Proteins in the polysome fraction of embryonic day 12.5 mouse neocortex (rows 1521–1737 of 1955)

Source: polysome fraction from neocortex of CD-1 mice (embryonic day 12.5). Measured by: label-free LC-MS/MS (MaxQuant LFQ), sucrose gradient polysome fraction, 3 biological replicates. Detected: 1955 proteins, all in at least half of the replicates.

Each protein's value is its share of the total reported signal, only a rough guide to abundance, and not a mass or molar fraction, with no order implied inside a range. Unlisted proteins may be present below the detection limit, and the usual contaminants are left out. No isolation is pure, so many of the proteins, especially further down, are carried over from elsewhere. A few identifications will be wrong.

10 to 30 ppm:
Acacb (Acetyl-CoA carboxylase 2): usual location: mitochondrion; Acat2 (Acetyl-CoA acetyltransferase, cytosolic): usual location: cytoplasm and cytosol; Actn4 (Actinin alpha 4); Actr3 (Actin-related protein 3): usual location: cytoplasm and cytoskeleton; Adsl (Adenylosuccinate lyase); Afg3l1 (Mitochondrial inner membrane m-AAA protease component AFG3L1): usual location: mitochondrion; Alad (Delta-aminolevulinic acid dehydratase): usual location: cytoplasm and cytosol; Alg2 (Alpha-1,3/1,6-mannosyltransferase ALG2): usual location: endoplasmic reticulum; Anapc7 (Anaphase-promoting complex subunit 7): usual location: cytoplasm and cytoskeleton; Ank2 (Ankyrin 2, brain); Arhgef7 (Rho guanine nucleotide exchange factor 7): usual location: cell junction and focal adhesion; Arid1a (AT-rich interactive domain-containing protein 1A): usual location: nucleus; Arl15 (ADP-ribosylation factor-like protein 15); Arl8a (ADP-ribosylation factor-like protein 8A): usual location: late endosome membrane and lysosome.
Asph (Aspartyl/asparaginyl beta-hydroxylase): usual location: endoplasmic reticulum and sarcoplasmic reticulum membrane; Atp1a2 (Sodium/potassium-transporting ATPase subunit alpha-2): usual location: membrane and cell membrane; B3gat3 (Galactosylgalactosylxylosylprotein 3-beta-glucuronosyltransferase 3): usual location: Golgi; Casd1 (N-acetylneuraminate (7)9-O-acetyltransferase): usual location: Golgi; Ccdc127 (Coiled-coil domain-containing protein 127); Ccdc137 (Coiled-coil domain-containing protein 137): usual location: chromosome; Cd109 (CD109 antigen): usual location: cell membrane; Cdkn2aip (CDKN2A-interacting protein): usual location: nucleus and nucleoplasm; Celf1 (CUGBP Elav-like family member 1): usual location: nucleus and cytoplasm; Chp1 (Calcineurin B homologous protein 1): usual location: nucleus and cytoplasm; Clip2 (CAP-Gly domain-containing linker protein 2): usual location: cytoplasm and cytoskeleton; Cops5 (COP9 signalosome complex subunit 5): usual location: cytoplasm and cytosol; Cops6 (COP9 signalosome complex subunit 6): usual location: cytoplasm and nucleus; Cpne5 (Copine-5): usual location: perikaryon and cell projection.
Cs (Citrate synthase, mitochondrial): usual location: mitochondrion; Csnk1a1 (Casein kinase I isoform alpha): usual location: cytoplasm and cytoskeleton; Daam1 (Disheveled-associated activator of morphogenesis 1): usual location: cytoplasm and cytoskeleton; Dcp1a (mRNA-decapping enzyme 1A): usual location: cytoplasm and p-body; Derl2 (Derlin-2): usual location: endoplasmic reticulum; Dnajb6 (DnaJ homolog subfamily B member 6): usual location: cytoplasm and perinuclear region; Dzip3 (E3 ubiquitin-protein ligase DZIP3): usual location: cytoplasm; Eed (Polycomb protein EED): usual location: nucleus and chromosome; Epb41l5 (Band 4.1-like protein 5): usual location: cytoplasm and cell junction; Epha3 (Ephrin type-A receptor 3): usual location: cell membrane and secreted; Epha7 (Ephrin type-A receptor 7): usual location: cell membrane; Ergic2 (Endoplasmic reticulum-Golgi intermediate compartment protein 2): usual location: endoplasmic reticulum and Golgi; Ergic3 (Endoplasmic reticulum-Golgi intermediate compartment protein 3): usual location: endoplasmic reticulum and Golgi; Fam193a (Protein FAM193A).
Fbxo45 (F-box/SPRY domain-containing protein 1): usual location: secreted and postsynaptic cell membrane; Fndc3a (Fibronectin type-III domain-containing protein 3A): usual location: Golgi; Foxg1 (Forkhead box protein G1): usual location: nucleus; Frs2 (Fibroblast growth factor receptor substrate 2): usual location: membrane; Gatad2b (Transcriptional repressor p66-beta): usual location: nucleus and chromosome; Gemin2 (Gem-associated protein 2): usual location: nucleus and gem; Gemin6 (Gem-associated protein 6): usual location: nucleus and nucleoplasm; Git1 (ARF GTPase-activating protein GIT1): usual location: cytoplasm and presynapse; Glce (D-glucuronyl C5-epimerase): usual location: Golgi; Gm6710 (Predicted gene 14391); Gpd2 (Glycerol-3-phosphate dehydrogenase, mitochondrial): usual location: mitochondrion; Gpr89 (Golgi pH regulator): usual location: Golgi; Gprasp1 (G-protein coupled receptor-associated sorting protein 1): usual location: cytoplasm; Gtf3c5 (General transcription factor 3C polypeptide 5): usual location: nucleus.
Hectd4 (HECT domain E3 ubiquitin protein ligase 4); Hspa13 (Heat shock 70 kDa protein 13): usual location: microsome and endoplasmic reticulum; Ints4 (Integrator complex subunit 4): usual location: nucleus and cytoplasm; Itfg1 (T-cell immunomodulatory protein): usual location: secreted and membrane; Itgav (Integrin alpha-V): usual location: cell membrane and cell junction; Itm2b (Integral membrane protein 2B): usual location: Golgi and cell membrane; Khdrbs3 (KH domain-containing, RNA-binding, signal transduction-associated protein 3): usual location: nucleus; Kiaa1549 (UPF0606 protein KIAA1549): usual location: membrane and cell projection; Kit (Mast/stem cell growth factor receptor Kit): usual location: cell membrane and cytoplasm; Lamc1 (Laminin subunit gamma-1): usual location: secreted and extracellular space; Lrp8 (Low-density lipoprotein receptor-related protein 8): usual location: cell membrane and secreted; Lrrc8b (Volume-regulated anion channel subunit LRRC8B): usual location: cell membrane and endoplasmic reticulum; Lrrc8c (Volume-regulated anion channel subunit LRRC8C): usual location: cell membrane and endoplasmic reticulum; Lrrc8d (Volume-regulated anion channel subunit LRRC8D): usual location: cell membrane and endoplasmic reticulum.
Ltv1 (Protein LTV1 homolog); Macroh2a2 (Core histone macro-H2A.2): usual location: nucleus and chromosome; Man1a2 (Mannosyl-oligosaccharide 1,2-alpha-mannosidase IB): usual location: Golgi; Man2a2 (Alpha-mannosidase 2x): usual location: Golgi; Map1a (Microtubule-associated protein 1A): usual location: cytoplasm and cytoskeleton; Map2 (Microtubule-associated protein 2): usual location: cytoplasm and cytoskeleton; Mcm3 (DNA replication licensing factor MCM3): usual location: nucleus and chromosome; Mdh2 (Malate dehydrogenase, mitochondrial): usual location: mitochondrion; Med16 (Mediator of RNA polymerase II transcription subunit 16): usual location: nucleus; Med17 (Mediator of RNA polymerase II transcription subunit 17): usual location: nucleus; Mme (Neprilysin): usual location: cell membrane; Mrpl34 (Large ribosomal subunit protein bL34m): usual location: mitochondrion; Mtco1 (Cytochrome c oxidase subunit 1): usual location: mitochondrion; Napg (Gamma-soluble NSF attachment protein): usual location: membrane and Golgi.
Ndrg3 (Protein NDRG3); Nf1 (Neurofibromin): usual location: nucleus and nucleolus; Nfxl1 (Nuclear transcription factor, X-box binding-like 1); Nmt2 (Glycylpeptide N-tetradecanoyltransferase 2): usual location: cytoplasm and membrane; Npc1 (NPC intracellular cholesterol transporter 1): usual location: late endosome membrane and lysosome; Nrxn2 (Neurexin-2): usual location: presynaptic cell membrane; Ntrk3 (NT-3 growth factor receptor): usual location: membrane; Ogdhl (2-oxoglutarate dehydrogenase-like, mitochondrial); Ogt (UDP-N-acetylglucosamine--peptide N-acetylglucosaminyltransferase 110 kDa subunit): usual location: cytoplasm and nucleus; Pafah1b1 (Platelet-activating factor acetylhydrolase IB subunit beta): usual location: cytoplasm and cytoskeleton; Pag1 (Phosphoprotein associated with glycosphingolipid-enriched microdomains 1): usual location: cell membrane; Pak1ip1 (p21-activated protein kinase-interacting protein 1): usual location: nucleus and nucleolus; Pcdh19 (Protocadherin-19): usual location: cell membrane; Pdia3 (Protein disulfide-isomerase A3): usual location: endoplasmic reticulum and melanosome.
Pex3 (Peroxisomal biogenesis factor 3): usual location: peroxisome; Pfkl (ATP-dependent 6-phosphofructokinase, liver type): usual location: cytoplasm; Pgk1 (Phosphoglycerate kinase 1): usual location: cytoplasm and cytosol; Pik3c2a (Phosphatidylinositol 4-phosphate 3-kinase C2 domain-containing subunit alpha): usual location: cell membrane and cytoplasmic vesicle; Pkd2 (Polycystin-2): usual location: cell projection and cilium membrane; Polr1c (DNA-directed RNA polymerases I and III subunit RPAC1): usual location: nucleus and cytoplasm; Polr2c (DNA-directed RNA polymerase II subunit RPB3): usual location: nucleus; Ppig (Peptidyl-prolyl cis-trans isomerase G): usual location: nucleus; Ppp2r5d (Serine/threonine-protein phosphatase 2A 56 kDa regulatory subunit); Psmd5 (26S proteasome non-ATPase regulatory subunit 5); Psme1 (Proteasome activator complex subunit 1); Psme4 (Proteasome activator complex subunit 4): usual location: cytoplasm and cytosol; Ptdss1 (Phosphatidylserine synthase 1): usual location: endoplasmic reticulum; Pycr3 (Pyrroline-5-carboxylate reductase 3): usual location: cytoplasm.
Rab24 (Ras-related protein Rab-24): usual location: cytoplasm and cytosol; Rab2b (Ras-related protein Rab-2B): usual location: cell membrane and endoplasmic reticulum; Rab39b (Ras-related protein Rab-39B): usual location: cell membrane and cytoplasmic vesicle membrane; Rab3a (Ras-related protein Rab-3A): usual location: cytoplasm and cytosol; Rab3d (Ras-related protein Rab-3D): usual location: cell membrane; Rae1 (mRNA export factor): usual location: cytoplasm and nucleus; Rbm19 (Probable RNA-binding protein 19): usual location: nucleus and nucleolus; Reln (Reelin): usual location: secreted and extracellular space; Rmnd1 (Required for meiotic nuclear division protein 1 homolog): usual location: mitochondrion; RO60 (RNA-binding protein Ro60): usual location: cytoplasm; Robo2 (Roundabout homolog 2): usual location: membrane; Rpa1 (Replication protein A 70 kDa DNA-binding subunit): usual location: nucleus and pml body; Rpp40 (Ribonuclease P protein subunit p40): usual location: nucleus and nucleolus; Rrp1b (Ribosomal RNA processing protein 1 homolog B): usual location: nucleus and nucleolus.
Rsbn1l (Round spermatid basic protein 1-like); Rtn4 (Reticulon-4): usual location: endoplasmic reticulum and cell membrane; Rtn4rl2 (Reticulon-4 receptor-like 2): usual location: cell membrane and membrane raft; Scamp3 (Secretory carrier-associated membrane protein 3): usual location: membrane; Scfd2 (Sec1 family domain-containing protein 2); Sdcbp (Syntenin-1): usual location: cell junction and focal adhesion; Sec16a (Protein transport protein Sec16A): usual location: endoplasmic reticulum and Golgi; Secisbp2 (Selenocysteine insertion sequence-binding protein 2): usual location: cytoplasm and nucleus; Selenon (Selenoprotein N): usual location: endoplasmic reticulum; Selenot (Thioredoxin reductase-like selenoprotein T): usual location: endoplasmic reticulum; Septin3 (Neuronal-specific septin-3); Sfpq (Splicing factor, proline- and glutamine-rich): usual location: nucleus and cytoplasm; Shmt1 (Serine hydroxymethyltransferase, cytosolic): usual location: cytoplasm; Slc16a3 (Monocarboxylate transporter 4): usual location: cell membrane and basolateral cell membrane.
Slc30a1 (Proton-coupled zinc antiporter SLC30A1): usual location: cell membrane and basolateral cell membrane; Slc44a2 (Choline transporter-like protein 2): usual location: cell membrane and mitochondrion; Slc6a17 (Sodium-dependent neutral amino acid transporter SLC6A17): usual location: cytoplasmic vesicle and secretory vesicle; Smarca5 (SWI/SNF-related matrix-associated actin-dependent regulator of chromatin subfamily A member 5): usual location: nucleus and chromosome; Smarcb1 (SWI/SNF-related matrix-associated actin-dependent regulator of chromatin subfamily B member 1): usual location: nucleus; Spryd7 (SPRY domain-containing protein 7); Srsf7 (Serine/arginine-rich splicing factor 7): usual location: nucleus and cytoplasm; St7 (Suppressor of tumorigenicity 7 protein): usual location: membrane; Stx5 (Syntaxin-5): usual location: endoplasmic reticulum and Golgi; Supt5h (Transcription elongation factor SPT5): usual location: nucleus; Surf6 (Surfeit locus protein 6): usual location: nucleus and nucleoplasm; Syt1 (Synaptotagmin-1): usual location: cytoplasmic vesicle and secretory vesicle membrane; Tarbp2 (RISC-loading complex subunit TARBP2): usual location: cytoplasm and perinuclear region; Tcaf1 (TRPM8 channel-associated factor 1): usual location: cell membrane.
Tcf25 (Ribosome quality control complex subunit TCF25): usual location: nucleus and cytoplasm; Thrap3 (Thyroid hormone receptor-associated protein 3): usual location: nucleus and nucleoplasm; Tm7sf2 (Delta(14)-sterol reductase TM7SF2): usual location: endoplasmic reticulum and microsome membrane; Tmem131 (Transmembrane protein 131): usual location: membrane; Tmem30a (Cell cycle control protein 50A): usual location: membrane and cell membrane; Tmppe (Transmembrane protein with metallophosphoesterase domain); Tmtc4 (Protein O-mannosyl-transferase TMTC4): usual location: membrane and endoplasmic reticulum; Tnik (Traf2 and NCK-interacting protein kinase): usual location: nucleus and cytoplasm; Tnks1bp1 (182 kDa tankyrase-1-binding protein): usual location: nucleus and cytoplasm; Tpcn1 (Two pore calcium channel protein 1): usual location: lysosome and endosome membrane; Tpt1 (Translationally-controlled tumor protein): usual location: cytoplasm; Tsg101 (Tumor susceptibility gene 101 protein): usual location: cytoplasm and early endosome membrane; Txndc9 (Thioredoxin domain-containing protein 9): usual location: cytoplasm and nucleus; Uba1 (Ubiquitin-like modifier-activating enzyme 1): usual location: cytoplasm and mitochondrion.
Ube2j2 (Ubiquitin-conjugating enzyme E2 J2): usual location: endoplasmic reticulum; Use1 (Vesicle transport protein USE1): usual location: endoplasmic reticulum; Vac14 (Protein VAC14 homolog): usual location: endosome membrane and microsome membrane; Vrk3 (Serine/threonine-protein kinase VRK3): usual location: nucleus and cytoplasm; Wdr24 (GATOR2 complex protein WDR24): usual location: lysosome; Wnt8b (Protein Wnt-8b): usual location: secreted and extracellular space; Xab2 (Pre-mRNA-splicing factor SYF1): usual location: nucleus; Xrcc1 (DNA repair protein XRCC1): usual location: nucleus and chromosome; Xxylt1 (Xyloside xylosyltransferase 1): usual location: endoplasmic reticulum; Ypel5 (Protein yippee-like 5): usual location: nucleus and cytoplasm; Ythdf1 (YTH domain-containing family protein 1): usual location: cytoplasm and p-body; Zw10 (Centromere/kinetochore protein zw10 homolog): usual location: cytoplasm and endoplasmic reticulum.

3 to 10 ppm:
Abhd12 (Lysophosphatidylserine lipase ABHD12): usual location: endoplasmic reticulum and mitochondrion; Ankrd46 (Ankyrin repeat domain-containing protein 46): usual location: membrane; Ap3d1 (AP-3 complex subunit delta-1): usual location: cytoplasm and Golgi; Apoa1 (Apolipoprotein A-I): usual location: secreted; Btbd2 (BTB domain containing 2); Ccdc90b (Coiled-coil domain-containing protein 90B, mitochondrial): usual location: mitochondrion; Ccnk (Cyclin-K): usual location: nucleus; Celsr3 (Cadherin EGF LAG seven-pass G-type receptor 3); Cnot8 (CCR4-NOT transcription complex subunit 8): usual location: cytoplasm and nucleus; Crnkl1 (Crooked neck-like protein 1): usual location: nucleus; Dcaf7 (DDB1- and CUL4-associated factor 7): usual location: cytoplasm and nucleus; Degs1 (Sphingolipid delta(4)-desaturase DES1): usual location: mitochondrion and endoplasmic reticulum; Dpf2 (Zinc finger protein ubi-d4): usual location: nucleus and cytoplasm; Eif4g2 (Eukaryotic translation initiation factor 4 gamma 2); Exosc5 (Exosome complex component RRP46): usual location: nucleus and nucleolus; Exosc6 (Exosome complex component MTR3): usual location: cytoplasm and nucleus; Ifrd1 (Interferon-related developmental regulator 1); Isy1 (Pre-mRNA-splicing factor ISY1 homolog): usual location: nucleus; Kdm1a (Lysine-specific histone demethylase 1A): usual location: nucleus and chromosome; Lemd3 (Inner nuclear membrane protein Man1): usual location: nucleus; Lpcat3 (Lysophospholipid acyltransferase 5): usual location: endoplasmic reticulum; Ltn1 (E3 ubiquitin-protein ligase listerin): usual location: cytoplasm and cytosol; Luc7l2 (Putative RNA-binding protein Luc7-like 2): usual location: nucleus and nucleoplasm; Mex3a (Mex3 RNA binding family member A).
Nisch (Nischarin): usual location: cell membrane and cytoplasm; Nsg1 (Neuronal vesicle trafficking-associated protein 1): usual location: membrane and Golgi; Nt5dc2 (5'-nucleotidase domain containing 2); Pdcd6 (Programmed cell death protein 6): usual location: endoplasmic reticulum and cytoplasmic vesicle; Psip1 (PC4 and SFRS1-interacting protein): usual location: nucleus; Rrm1 (Ribonucleoside-diphosphate reductase large subunit): usual location: cytoplasm; Slc33a1 (Acetyl-coenzyme A transporter 1): usual location: endoplasmic reticulum; Smc3 (Structural maintenance of chromosomes protein 3): usual location: nucleus and chromosome; Sorl1 (Sortilin-related receptor): usual location: Golgi and endosome membrane; Sppl2a (Signal peptide peptidase-like 2A): usual location: late endosome membrane and lysosome; Vrk2 (Serine/threonine-protein kinase VRK2): usual location: cytoplasm and endoplasmic reticulum; Zfp26 (Zinc finger protein 26): usual location: nucleus; Zfp60 (Zinc finger protein 60): usual location: nucleus.